## Dot1l knockout versus wild-type cultured mouse CD8 T cells: whole-cell proteome

Dot1l was conditionally deleted in isolated mature mouse CD8 T cells in vitro, and knockout and wild-type cells were activated and expanded in culture for 8 days before whole-cell proteomics. DOT1L is the only enzyme known to methylate histone H3 at lysine 79, a mark associated with actively transcribed genes. The study asks how its loss affects CD8 T cell identity and cytotoxic function.

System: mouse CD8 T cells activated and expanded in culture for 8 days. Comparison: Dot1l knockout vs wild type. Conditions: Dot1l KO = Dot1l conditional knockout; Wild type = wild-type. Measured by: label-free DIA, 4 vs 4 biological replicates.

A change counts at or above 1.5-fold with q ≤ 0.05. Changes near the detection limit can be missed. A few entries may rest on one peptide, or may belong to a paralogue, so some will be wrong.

Of 6598 proteins compared, 231 were higher and 85 lower in “Dot1l KO” than in “Wild type”.

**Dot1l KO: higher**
gene_name	factor	q
Gzme	44×	0.0001
Basp1	9.4×	5e-06
Gzmc	8.4×	3e-06
Ca2	8.3×	8e-05
Fcer1g	7.9×	0.0002
Prf1	7.5×	6e-06
Upp1	7.5×	0.001
Gstm1	6.9×	9e-05
Cd244	6.8×	2e-05
Tnfrsf8	6.8×	0.04
Marcks	6.2×	2e-05
Lmna	6×	5e-06
Scin	5.3×	6e-06
Asb2	5×	0.001
Aldh5a1	4.9×	0.001
Gzma	4.7×	0.0001
Anxa1	4.7×	1e-05
Havcr2	4.7×	0.004
Ifitm1	4.6×	6e-05
Pear1	4.6×	0.0009
Pde5a	4.6×	0.003
Gatm	4.3×	0.01
Tnfrsf9	4.1×	4e-05
Plod2	4×	0.002
Mt2	3.9×	0.0001
Spats2	3.8×	0.006
Ptgr1	3.7×	0.0002
Ckap4	3.5×	0.006
Myo6	3.4×	0.0002
Arrb1	3.4×	0.0002
Lyn	3.4×	0.0007
Ppt2	3.4×	8e-05
Niban2	3.3×	9e-06
Kctd12	3.3×	6e-06
Mt1	3.3×	0.0006
Gem	3.3×	0.006
Msrb2	3.3×	0.01
Tjp1	3.2×	0.002
Mtss1	3.2×	0.01
Ifitm3	3.1×	0.001
Ldhb	3.1×	0.0004
Tjp2	3×	3e-06
Crip2	3×	0.001
Espn	3×	0.002
Apobr	2.9×	0.002
Ptms	2.9×	0.001
Padi2	2.8×	5e-05
Serpinb1a	2.8×	3e-05
Ckb	2.8×	0.001
Cyp2s1	2.8×	0.001
Ifitm2/Ifitm3	2.8×	0.0009
Itm2a	2.7×	0.0001
Itgam	2.7×	0.02
Plscr1	2.7×	5e-06
Gzmk	2.7×	9e-05
Sytl2	2.6×	0.0001
Nqo2	2.6×	0.003
Itga2	2.5×	0.0001
Bspry	2.5×	0.02
Uchl1	2.5×	9e-06
Lgals3	2.5×	0.0002
Itga5	2.5×	0.02
Ptpn4	2.4×	0.004
Plcg2	2.4×	4e-05
Mvb12b	2.3×	0.001
Anxa2	2.3×	6e-06
S100a10	2.3×	0.0005
Tubb6/Tubb3	2.3×	0.0003
Cd160	2.2×	0.03
Pilrb	2.2×	0.005
Clip2	2.2×	0.04
Spint2	2.2×	0.0004
Il12rb1	2.2×	0.002
Fndc3a	2.2×	0.04
Steap3	2.2×	0.003
Pdia5	2.2×	0.006
Bcl9	2.2×	0.03
Pglyrp1	2.2×	0.007
Tmem176b	2.1×	0.01
Aplp2	2.1×	0.0003
Bltp3b	2.1×	0.02
Cuedc1	2.1×	0.02
P2ry14	2.1×	0.01
Smpdl3a	2.1×	0.0004
Mocs2	2.1×	0.006
Il2rb	2.1×	8e-06
Cobll1	2.1×	8e-05
Il18r1	2.1×	0.0007
Selplg	2.1×	0.04
Itgb1	2×	9e-06
Ccr5	2×	0.0005
Cisd3	2×	0.0003
Tmem106a	2×	0.03
Pde6d	2×	0.002
Cemip2	2×	0.01
Rnf135	2×	0.007
Ublcp1	2×	0.001
Pgghg	2×	0.0004
Cnn3	2×	0.02
Lrp10	2×	0.0006
Dusp3	2×	0.003
Bag3	2×	0.006
Sqstm1	2×	0.0004
Pfn2	2×	0.02
Dapk2	1.9×	6e-05
Ier5	1.9×	0.03
Sord	1.9×	0.001
Bcr	1.9×	0.02
Itgb6	1.9×	0.004
Napsa	1.9×	0.006
Gpd2	1.9×	8e-05
Ubb/Ubc	1.9×	0.009
Notch2	1.9×	0.02
Farp1	1.9×	0.002
Prkra	1.9×	0.01
Plxnb2	1.9×	0.01
Cpne2	1.9×	0.02
Vat1	1.9×	0.0009
Cebpzos	1.9×	0.03
Snx18	1.9×	0.001
Mprip	1.9×	0.007
Adam8	1.9×	0.03
Cpox	1.9×	4e-05
Hsd17b11	1.9×	0.001
Niban1	1.9×	0.0001
Cep170b	1.8×	0.003
Ctnna1	1.8×	0.007
Dhdh	1.8×	0.01
Ptpre	1.8×	0.0006
Swap70	1.8×	0.0002
Prkx	1.8×	0.004
Anxa4	1.8×	8e-05
Fhl2	1.8×	0.002
Nqo1	1.8×	0.0006
Ndfip1	1.8×	0.003
Tax1bp3	1.8×	0.04
Abl1	1.8×	0.04
Fads2	1.8×	0.009
Tgfbr1	1.8×	0.002
Nedd4	1.8×	0.0001
Rnf181	1.8×	0.01
Herpud1	1.8×	0.04
Smpdl3b	1.8×	0.02
Wwp2	1.8×	0.001
Cd9	1.7×	0.006
Esrp2	1.7×	0.04
Ssh3	1.7×	0.01
Pctp	1.7×	0.04
Unc119	1.7×	0.001
H1-0	1.7×	0.02
Tnk2	1.7×	0.009
Itgb3	1.7×	0.001
Jarid2	1.7×	0.03
Ifih1	1.7×	0.02
Ggt1	1.7×	0.02
Ehbp1l1	1.7×	0.002
Atp6v0a1	1.7×	0.009
Arsb	1.7×	0.0004
Tubgcp5	1.7×	0.05
S100a11	1.7×	0.0005
Acss2	1.7×	0.001
Grn	1.7×	0.02
Pck2	1.7×	0.002
Sirt5	1.7×	0.003
Dnajb4	1.7×	0.0006
Tnfrsf23	1.7×	0.04
Mapda	1.6×	0.03
Tnks1bp1	1.6×	0.002
Tab2	1.6×	0.006
Kif13a	1.6×	0.003
Lpp	1.6×	0.002
Parp12	1.6×	9e-05
Abhd14b	1.6×	0.001
Btbd1	1.6×	0.04
Tgfbr2	1.6×	0.0004
Serpinb6	1.6×	0.0009
Eogt	1.6×	0.02
Poglut2	1.6×	0.01
Uprt	1.6×	0.0007
Cxcr4	1.6×	0.01
Nedd9	1.6×	0.006
Phyh	1.6×	0.03
Plp2	1.6×	0.005
Myo1e/Myo1f	1.6×	0.0004
Slc25a24	1.6×	0.0002
Ubr3	1.6×	0.03
Ppif	1.6×	0.0004
L1cam	1.6×	0.009
Scd2	1.6×	0.02
Sypl1	1.6×	0.03
Capn2	1.6×	0.0005
Dnph1	1.6×	0.002
Acot11	1.5×	0.0003
Prkar2b	1.5×	0.005
Abcd3	1.5×	0.02
Acyp1	1.5×	0.0001
Klhl25	1.5×	0.0008
Smurf1	1.5×	0.009
Chchd2	1.5×	0.0007
Xdh	1.5×	0.0007
Trpv2	1.5×	0.0007
Gstk1	1.5×	0.002
Pggt1b	1.5×	0.04
Endod1	1.5×	0.0003
Ccnd3	1.5×	0.03
Gata3	1.5×	0.03
Nalf1	1.5×	0.04
Vcl	1.5×	0.002
S100a4	1.5×	0.05
Pdlim7	1.5×	0.01
Slc38a2	1.5×	0.04
Dip2a	1.5×	0.04
Ankrd52	1.5×	0.04
Eomes	1.5×	0.01

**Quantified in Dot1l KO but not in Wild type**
gene_name	replicates_detected
Gzmg	4/4
Nebl	4/4
Tmem37	4/4
Gpc1	4/4
Me1	4/4
Klrb1c	4/4
Pir	4/4
Gzmf	4/4
Sh2d5	4/4
Map7	4/4
Nrgn	4/4
Epcam	4/4
Stom	4/4
Mt3	4/4
Arap3	4/4
Itga1	4/4
Srgap3	4/4

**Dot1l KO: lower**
symbol	factor	q
Cd6	4×	1e-05
Cd5	3.5×	3e-05
Ncf1	3.2×	0.001
St8sia1	3.2×	0.004
Btla	3.2×	4e-05
Cd8b	2.9×	5e-06
Tbxa2r	2.7×	0.001
Ccr7	2.7×	0.0001
Trp53i11	2.7×	0.0008
Fam241a	2.6×	0.0008
Satb1	2.6×	4e-06
Mcph1	2.4×	0.02
Cd8a	2.4×	0.002
Cand2	2.4×	0.01
Bcl11b	2.3×	3e-05
Gprin3	2.3×	1e-05
Ltb	2.3×	0.002
Itgae	2.3×	0.03
Crlf3	2.2×	5e-06
Rhoh	2.2×	0.002
Prkch	2.2×	5e-05
Cmah	2.2×	0.001
Iigp1	2.1×	0.001
S1pr1	2.1×	0.04
Ctla4	2.1×	0.03
Themis	2.1×	0.0001
Plcg1	2.1×	9e-05
Carmil2	2×	0.0001
Cyth1	2×	0.0001
Mgmt	2×	0.01
Il2ra	2×	0.003
Pld4	2×	0.002
Hdac7	1.9×	0.003
Vangl1	1.9×	0.04
Skap1	1.9×	7e-05
Flnb	1.8×	0.0005
Eno3	1.8×	0.0007
Fyb1	1.7×	8e-05
Pik3c2a	1.7×	0.01
Ephx1	1.7×	0.04
P01851	1.7×	0.006
Slc25a40	1.7×	0.02
Pecam1	1.7×	0.02
Elf1	1.7×	4e-05
Pimreg	1.7×	0.02
Stat5b	1.7×	0.0007
Cyb5a	1.7×	0.0003
Trim59	1.7×	0.002
Sidt1	1.6×	0.02
Sh3kbp1	1.6×	0.0003
Spata13	1.6×	0.003
Cytip	1.6×	0.0009
Gbp5	1.6×	0.003
Pbx2	1.6×	0.04
Rasgrp2	1.6×	2e-05
Skap2	1.6×	0.005
Stap1	1.6×	0.0007
Stambpl1	1.6×	0.003
Acot9	1.6×	4e-05
Irf4	1.6×	0.02
Myo1c	1.6×	0.001
Ada	1.6×	0.0002
Sgpp1	1.6×	0.002
Traf5	1.6×	0.04
Zc3h12d	1.6×	0.05
Cdkn2d	1.6×	0.02
Filip1l	1.6×	0.007
Usp3	1.6×	0.0001
Prkca	1.6×	0.006
Camk4/Ripk2	1.6×	0.003
Dck	1.6×	0.002
Cdkn2c	1.6×	0.01
Stk17b	1.6×	0.0007
Stat5a/Stat5b	1.6×	0.0001
Pced1b	1.5×	0.01
Pc	1.5×	0.003
Sytl1	1.5×	0.001
Rcn1	1.5×	0.02
Hspbap1	1.5×	0.004
Tapt1	1.5×	0.008
Aldh1b1	1.5×	0.001
Agpat3	1.5×	0.0004
Ptpn1	1.5×	0.004
Pdk1	1.5×	0.001
Clk4	1.5×	0.02

Cytotoxic machinery and natural killer cell proteins rise in knockout cells: several granzymes, perforin, the NK receptor 2B4 (CD244), Fc epsilon receptor gamma and Klrb1c, which was detected only in knockout cells. At the same time, T-cell identity proteins fall, including CD5, CD6, both CD8 chains and the transcription factors SATB1 and BCL11B. Together these fit a partial shift from a T-cell toward an NK-like program.